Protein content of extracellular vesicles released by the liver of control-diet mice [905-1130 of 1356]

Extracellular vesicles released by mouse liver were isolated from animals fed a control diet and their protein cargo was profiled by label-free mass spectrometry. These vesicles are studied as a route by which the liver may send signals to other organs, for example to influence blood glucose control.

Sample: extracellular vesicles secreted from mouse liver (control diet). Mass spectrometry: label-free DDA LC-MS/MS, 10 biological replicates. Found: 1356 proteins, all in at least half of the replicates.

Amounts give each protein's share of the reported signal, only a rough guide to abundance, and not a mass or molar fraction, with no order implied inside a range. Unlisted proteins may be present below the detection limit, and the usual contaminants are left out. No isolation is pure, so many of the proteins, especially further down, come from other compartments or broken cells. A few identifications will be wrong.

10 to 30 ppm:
Acetoacetyl-CoA synthetase (Aacs): known location: cytoplasm and cytosol; Acetyl-CoA carboxylase 2 (Acacb): known location: mitochondrion; Peroxisomal succinyl-coenzyme A thioesterase (Acot4): known location: peroxisome; Cytosolic acyl coenzyme A thioester hydrolase (Acot7): known location: cytoplasm and cytosol; Acyl-coenzyme A thioesterase 8 (Acot8): known location: peroxisome; Malonate--CoA ligase ACSF3, mitochondrial (Acsf3): known location: mitochondrion; Alpha-centractin (Actr1a): known location: cytoplasm and cytoskeleton; All-trans-retinol dehydrogenase [NAD(+)] ADH4 (Adh4): known location: cytoplasm; Proteasomal ubiquitin receptor ADRM1 (Adrm1): known location: cytoplasm and nucleus; S-adenosylhomocysteine hydrolase-like protein 1 (Ahcyl1/Ahcyl2): known location: endoplasmic reticulum and cytoplasm; Activator of 90 kDa heat shock protein ATPase homolog 1 (Ahsa1): known location: cytoplasm and cytosol; Annexin A4 (Anxa4): known location: zymogen granule membrane; Annexin A7 (Anxa7); AP-1 complex subunit sigma-1A (Ap1s1): known location: Golgi and cytoplasmic vesicle membrane; Adenine phosphoribosyltransferase (Aprt): known location: cytoplasm; Aquaporin-1 (Aqp1): known location: cell membrane; Ubiquitin-like-conjugating enzyme ATG3 (Atg3): known location: cytoplasm; Atlastin-3 (Atl3): known location: endoplasmic reticulum; ATP synthase peripheral stalk subunit d, mitochondrial (Atp5pd): known location: mitochondrion; Large proline-rich protein BAG6 (Bag6): known location: cytoplasm and cytosol; 2-oxoisovalerate dehydrogenase subunit beta, mitochondrial (Bckdhb): known location: mitochondrion; D-beta-hydroxybutyrate dehydrogenase, mitochondrial (Bdh1): known location: mitochondrion; Dehydrogenase/reductase SDR family member 6 (Bdh2): known location: cytoplasm.
Lys-63-specific deubiquitinase BRCC36 (Brcc3): known location: nucleus and cytoplasm; Mitotic checkpoint protein BUB3 (Bub3): known location: nucleus and chromosome; Caldesmon 1 (Cald1); Calmodulin-3 (Calm3/Calm2/Calm1/…): known location: cytoplasm and cytoskeleton; Calnexin (Canx): known location: endoplasmic reticulum and mitochondrion; Chromobox protein homolog 3 (Cbx3/Cbx1): known location: nucleus; CD82 antigen (Cd82): known location: cell membrane and cytoplasmic vesicle; Chromodomain-helicase-DNA-binding protein 9 (Chd9): known location: cytoplasm and nucleus; Choline dehydrogenase, mitochondrial (Chdh): known location: mitochondrion; Chitinase-like protein 3 (Chil3): known location: secreted and rough endoplasmic reticulum lumen; CAP-Gly domain-containing linker protein 1 (Clip1): known location: cytoplasm and cytoskeleton; Clathrin light chain A (Clta): known location: cytoplasmic vesicle membrane and membrane; Clathrin light chain B (Cltb): known location: cytoplasmic vesicle membrane and membrane; UMP-CMP kinase (Cmpk1): known location: nucleus and cytoplasm; Coronin-7 (Coro7): known location: Golgi and cytoplasmic vesicle; Cytochrome c oxidase subunit 2 (COX2); Cytochrome c oxidase subunit 5A, mitochondrial (Cox5a): known location: mitochondrion; Cytochrome c oxidase subunit 5B, mitochondrial (Cox5b): known location: mitochondrion; Protein CREG1 (Creg1): known location: secreted; Catenin alpha-1 (Ctnna1): known location: cytoplasm and cytoskeleton; Cathepsin Z (Ctsz): known location: lysosome; Cytoplasmic FMR1-interacting protein 1 (Cyfip1/Cyfip2): known location: cytoplasm and perinuclear region; Cytochrome P450 2A5 (Cyp2a5/Cyp2a4): known location: endoplasmic reticulum and microsome membrane.
Cytochrome P450 2C44 (Cyp2c23): known location: endoplasmic reticulum and microsome membrane; Cytochrome P450 (Cyp2d22); Cytochrome P450 4A12A (Cyp4a12a): known location: endoplasmic reticulum and microsome membrane; Dynactin subunit 1 (Dctn1): known location: cytoplasm and cytoskeleton; ATP-dependent RNA helicase DDX1 (Ddx1): known location: nucleus and cytoplasm; Probable ATP-dependent RNA helicase DDX5 (Ddx5/Ddx17): known location: nucleus and nucleolus; Deoxyguanosine kinase, mitochondrial (Dguok): known location: mitochondrion and cytoplasm; Dihydrofolate reductase (Dhfr): known location: mitochondrion and cytoplasm; Dehydrogenase/reductase SDR family member 1 (Dhrs1): known location: endoplasmic reticulum; DnaJ homolog subfamily A member 2 (Dnaja2): known location: membrane; Dynamin-2 (Dnm2): known location: cytoplasm and cytoskeleton; Early endosome antigen 1 (Eea1): known location: cytoplasm and early endosome membrane; Elongation factor-like GTPase 1 (Efl1); 116 kDa U5 small nuclear ribonucleoprotein component (Eftud2): known location: nucleus; Epidermal growth factor receptor (Egfr): known location: cell membrane and endoplasmic reticulum; Translation initiation factor eIF2B subunit beta (Eif2b2): known location: cytoplasm and cytosol; Eukaryotic translation initiation factor 2 subunit 2 (Eif2s2): known location: cytoplasm and cytosol; Eukaryotic translation initiation factor 4E (Eif4e): known location: cytoplasm and p-body; ELAV-like protein 1 (Elavl1): known location: cytoplasm and nucleus; Elongin-C (Eloc): known location: nucleus; Echinoderm microtubule-associated protein-like 4 (Eml4): known location: cytoplasm and cytoskeleton; Endonuclease G, mitochondrial (Endog): known location: mitochondrion; Protein 4.1 (Epb41): known location: nucleus and cytoplasm.
Epsin-1 (Epn1/Epn3): known location: cytoplasm and cell membrane; Epidermal growth factor receptor kinase substrate 8-like protein 2 (Eps8l2): known location: cytoplasm and cell projection; Oxaloacetate tautomerase Fahd2a, mitochondrial (Fahd2a): known location: mitochondrion; Fibrinogen gamma chain (Fgg): known location: secreted; Glucose-6-phosphate 1-dehydrogenase X (G6pdx): known location: cytoplasm and cytosol; Galactokinase (Galk1); Guanidinoacetate N-methyltransferase (Gamt): known location: cell projection and microvillus; Trifunctional purine biosynthetic protein adenosine-3 (Gart); Glutamine amidotransferase-like class 1 domain-containing protein 1 (Gatd1): known location: secreted and early endosome; ATPase GET3 (Get3): known location: cytoplasm and endoplasmic reticulum; GDP-L-fucose synthase (Gfus); Glutaredoxin-3 (Glrx3): known location: cytoplasm and cytosol; Guanine nucleotide-binding protein G(i) subunit alpha-2 (Gnai2): known location: cytoplasm and cytoskeleton; Glucosamine 6-phosphate N-acetyltransferase (Gnpnat1): known location: Golgi and endosome membrane; Glucose-6-phosphate isomerase (Gpi): known location: cytoplasm and secreted; Phospholipid hydroperoxide glutathione peroxidase GPX4 (Gpx4): known location: mitochondrion and cytoplasm; Host cell factor 1 (Hcfc1): known location: nucleus and cytoplasm; Beta-hexosaminidase subunit alpha (Hexa): known location: lysosome; Heterogeneous nuclear ribonucleoprotein H (Hnrnph1): known location: nucleus and nucleoplasm; 15-hydroxyprostaglandin dehydrogenase [NAD(+)] (Hpgd): known location: cytoplasm; Estradiol 17-beta-dehydrogenase 2 (Hsd17b2): known location: endoplasmic reticulum; 3 beta-hydroxysteroid dehydrogenase/Delta 5-->4-isomerase type 3 (Hsd3b3/Hsd3b2/Hsd3b6): known location: endoplasmic reticulum and mitochondrion; Heat shock 70 kDa protein 4L (Hspa4l): known location: cytoplasm and nucleus.
Isocitrate dehydrogenase [NAD] subunit alpha, mitochondrial (Idh3a): known location: mitochondrion; Inositol polyphosphate 1-phosphatase (Inpp1); Importin-5 (Ipo5): known location: cytoplasm and nucleus; Importin-7 (Ipo7): known location: cytoplasm and nucleus; Inosine triphosphate pyrophosphatase (Itpa): known location: cytoplasm; Importin subunit alpha-3 (Kpna4): known location: cytoplasm and nucleus; Leucine--tRNA ligase, cytoplasmic (Lars1): known location: cytoplasm; LIM and SH3 domain protein 1 (Lasp1): known location: cytoplasm and cell cortex; Galectin-8 (Lgals8): known location: cytoplasmic vesicle and cytoplasm; Protein ERGIC-53 (Lman1): known location: endoplasmic reticulum and Golgi; Vesicular integral-membrane protein VIP36 (Lman2): known location: Golgi; Leucine-rich PPR motif-containing protein, mitochondrial (Lrpprc): known location: mitochondrion and nucleus; Acyl-protein thioesterase 1 (Lypla1): known location: cytoplasm and cell membrane; Acyl-protein thioesterase 2 (Lypla2): known location: cytoplasm; Lysophospholipase-like protein 1 (Lyplal1): known location: cytoplasm and cytosol; Cation-dependent mannose-6-phosphate receptor (M6pr): known location: lysosome; S-adenosylmethionine synthase isoform type-2 (Mat2a); Malignant T-cell-amplified sequence 1 (Mcts1/Mcts2): known location: cytoplasm; Monoglyceride lipase (Mgll): known location: cytoplasm and cytosol; Small ribosomal subunit protein mS27 (Mrps27): known location: cytoplasm and mitochondrion; mRNA turnover protein 4 homolog (Mrto4): known location: nucleus and nucleolus; Metastasis-associated protein MTA2 (Mta2): known location: nucleus; S-methyl-5'-thioadenosine phosphorylase (Mtap): known location: cytoplasm and nucleus.
Exosome RNA helicase MTR4 (Mtrex): known location: nucleus and nucleoplasm; Microsomal triglyceride transfer protein large subunit (Mttp): known location: endoplasmic reticulum and Golgi; Major urinary protein 6 (Mup11); Myosin-14 (Myh14); Myosin regulatory light chain 12B (Myl12b/Myl9); N-alpha-acetyltransferase 50 (Naa50): known location: cytoplasm and nucleus; NEDD8-activating enzyme E1 regulatory subunit (Nae1): known location: cell membrane; Alpha-N-acetylgalactosaminidase (Naga): known location: lysosome; Nucleosome assembly protein 1-like 1 (Nap1l1): known location: nucleus and cytoplasm; Asparagine--tRNA ligase, cytoplasmic (Nars1): known location: cytoplasm; NADH dehydrogenase [ubiquinone] 1 alpha subcomplex subunit 6 (Ndufa6): known location: mitochondrion; NADH dehydrogenase [ubiquinone] iron-sulfur protein 3, mitochondrial (Ndufs3): known location: mitochondrion; Probable aminopeptidase NPEPL1 (Npepl1); Nardilysin (Nrdc): known location: mitochondrion and cell projection; NAD-capped RNA hydrolase NUDT12 (Nudt12): known location: cytoplasm and peroxisome; Dynamin-like GTPase OPA1, mitochondrial (Opa1): known location: mitochondrion; Poly [ADP-ribose] polymerase 1 (Parp1): known location: chromosome and nucleus; Pyruvate dehydrogenase protein X component, mitochondrial (Pdhx): known location: mitochondrion; Protein disulfide-isomerase A5 (Pdia5): known location: endoplasmic reticulum; Na(+)/H(+) exchange regulatory cofactor NHE-RF3 (Pdzk1): known location: membrane and cell membrane; Peroxisomal targeting signal 2 receptor (Pex7): known location: cytoplasm and cytosol; Phosphoribosylformylglycinamidine synthase (Pfas): known location: cytoplasm; Glycerol-3-phosphate phosphatase (Pgp).
Polyribonucleotide nucleotidyltransferase 1, mitochondrial (Pnpt1): known location: cytoplasm and mitochondrion; Protein phosphatase 1F (Ppm1f); Serine/threonine-protein phosphatase PP1-gamma catalytic subunit (Ppp1cc): known location: cytoplasm and nucleus; Protein phosphatase 1 regulatory subunit 7 (Ppp1r7): known location: nucleus; Serine/threonine-protein phosphatase 2A 55 kDa regulatory subunit B alpha isoform (Ppp2r2a); Serine/threonine-protein phosphatase 4 catalytic subunit (Ppp4c): known location: cytoplasm and nucleus; Serine/threonine-protein phosphatase 6 regulatory subunit 3 (Ppp6r3): known location: cytoplasm and nucleus; Protein arginine N-methyltransferase 1 (Prmt1): known location: nucleus and nucleoplasm; Protein arginine N-methyltransferase 5 (Prmt5): known location: cytoplasm and nucleus; Phosphoribosyl pyrophosphate synthase-associated protein 2 (Prpsap2); Protein PRRC1 (Prrc1): known location: Golgi and cytoplasm; Proteasome subunit beta type-10 (Psmb10): known location: cytoplasm and nucleus; Proteasome subunit beta type-9 (Psmb9): known location: cytoplasm and nucleus; 26S proteasome non-ATPase regulatory subunit 9 (Psmd9); Proteasome activator complex subunit 1 (Psme1); Proteasome activator complex subunit 3 (Psme3): known location: nucleus and cytoplasm; Prostaglandin reductase 2 (Ptgr2): known location: cytoplasm; Serine/threonine-protein phosphatase 2A activator (Ptpa): known location: cytoplasm and nucleus; Transcriptional regulator protein Pur-beta (Purb): known location: nucleus; Ras-related protein Rab-2A (Rab2a/Rab2b): known location: endoplasmic reticulum and melanosome; Ras-related protein Rab-6A (Rab6a/Rab6b): known location: Golgi and cytoplasmic vesicle; Geranylgeranyl transferase type-2 subunit alpha (Rabggta); Double-strand-break repair protein rad21 homolog (Rad21): known location: nucleus and chromosome.
Ras-related protein Rap-1b (Rap1b/Rap1a): known location: cell membrane and cytoplasm; Serine hydrolase RBBP9 (Rbbp9); Regulator of chromosome condensation (Rcc1): known location: nucleus and chromosome; Protein RER1 (Rer1): known location: Golgi; 2-iminobutanoate/2-iminopropanoate deaminase (Rida): known location: cytoplasm and nucleus; Large ribosomal subunit protein eL21 (Rpl21): known location: cytoplasm and cytosol; Large ribosomal subunit protein eL32 (Rpl32): known location: cytoplasm; Large ribosomal subunit protein eL34 (Rpl34): known location: cytoplasm and cytosol; Large ribosomal subunit protein eL43 (Rpl37a): known location: cytoplasm; Dolichyl-diphosphooligosaccharide--protein glycosyltransferase subunit 1 (Rpn1): known location: endoplasmic reticulum; Small ribosomal subunit protein uS19 (Rps15): known location: cytoplasm; Small ribosomal subunit protein eS21 (Rps21): known location: cytoplasm and cytosol; Small ribosomal subunit protein eS28 (Rps28): known location: cytoplasm and cytosol; RNA-splicing ligase RtcB homolog (Rtcb): known location: nucleus and cytoplasm; Secretory carrier-associated membrane protein 3 (Scamp3): known location: membrane; Septin-2 (Septin2): known location: cytoplasm and cytoskeleton; Splicing factor 3B subunit 1 (Sf3b1): known location: nucleus; Splicing factor, proline- and glutamine-rich (Sfpq): known location: nucleus and cytoplasm; Superkiller complex protein 3 (Skic3): known location: cytoplasm and nucleus; S-phase kinase-associated protein 1 (Skp1); Electrogenic aspartate/glutamate antiporter SLC25A13, mitochondrial (Slc25a13): known location: mitochondrion; ADP/ATP translocase 2 (Slc25a5/Slc25a4/Slc25a31): known location: mitochondrion and membrane; Structural maintenance of chromosomes protein 1A (Smc1a): known location: nucleus and chromosome.
WD40 repeat-containing protein SMU1 (Smu1): known location: cytoplasm and nucleus; U2 small nuclear ribonucleoprotein A' (Snrpa1): known location: nucleus; Small nuclear ribonucleoprotein-associated protein B (Snrpb/Snrpn): known location: cytoplasm and cytosol; Sorting nexin-9 (Snx9): known location: cytoplasmic vesicle membrane and cell membrane; Spermidine synthase (Srm); Serine/arginine-rich splicing factor 3 (Srsf3): known location: nucleus and cytoplasm; StAR-related lipid transfer protein 5 (Stard5); Starch-binding domain-containing protein 1 (Stbd1): known location: preautophagosomal structure membrane and endoplasmic reticulum; Nesprin-1 (Syne1): known location: nucleus and cytoplasm; Tyrosine aminotransferase (Tat); Deoxyribonuclease TATDN1 (Tatdn1): known location: nucleus; Tryptophan 2,3-dioxygenase (Tdo2); PB1 domain-containing protein (Tfg); Threonine synthase-like 2 (Thnsl2); Mitochondrial import inner membrane translocase subunit TIM44 (Timm44): known location: mitochondrion; Transmembrane emp24 domain-containing protein 10 (Tmed10): known location: endoplasmic reticulum and Golgi; Tripeptidyl-peptidase 1 (Tpp1): known location: lysosome and melanosome; Tubulin alpha-1C chain (Tuba1c/Tuba8): known location: cytoplasm and cytoskeleton; Thioredoxin (Txn): known location: nucleus and cytoplasm; UDP-N-acetylhexosamine pyrophosphorylase (Uap1): known location: cytoplasm and cytosol; UDP-N-acetylhexosamine pyrophosphorylase-like protein 1 (Uap1l1); NEDD8-activating enzyme E1 catalytic subunit (Uba3); Ubiquitin-like modifier-activating enzyme 5 (Uba5): known location: cytoplasm and nucleus.
Ubiquitin-conjugating enzyme E2 variant 2 (Ube2v2/Ube2v1); Ubiquitin-protein ligase E3A (Ube3a): known location: cytoplasm and nucleus; Ubiquilin-1 (Ubqln1): known location: nucleus and cytoplasm; UBX domain-containing protein 1 (Ubxn1): known location: cytoplasm; Ubiquitin recognition factor in ER-associated degradation protein 1 (Ufd1): known location: nucleus and cytoplasm; UDP-glucuronosyltransferase 2A3 (Ugt2a3): known location: membrane; glucuronosyltransferase (Ugt2b38); Uroporphyrinogen decarboxylase (Urod): known location: cytoplasm and cytosol; Ubiquitin carboxyl-terminal hydrolase 10 (Usp10): known location: cytoplasm and nucleus; Ubiquitin carboxyl-terminal hydrolase 9X (Usp9x): known location: cytoplasm and cytosol; Vesicle-associated membrane protein-associated protein B (Vapb): known location: endoplasmic reticulum; Synaptic vesicle membrane protein VAT-1 homolog (Vat1): known location: cytoplasm and mitochondrion; Vinculin (Vcl): known location: cell membrane and cell junction; Intermembrane lipid transfer protein VPS13C (Vps13c): known location: mitochondrion and lipid droplet; Vacuolar protein-sorting-associated protein 25 (Vps25): known location: cytoplasm and endosome membrane; Vacuolar protein sorting-associated protein 26A (Vps26a): known location: cytoplasm and endosome membrane; WD repeat-containing protein 5 (Wdr5): known location: nucleus; Xaa-Pro aminopeptidase 3 (Xpnpep3): known location: mitochondrion and cytoplasm; Exportin-7 (Xpo7): known location: cytoplasm and nucleus.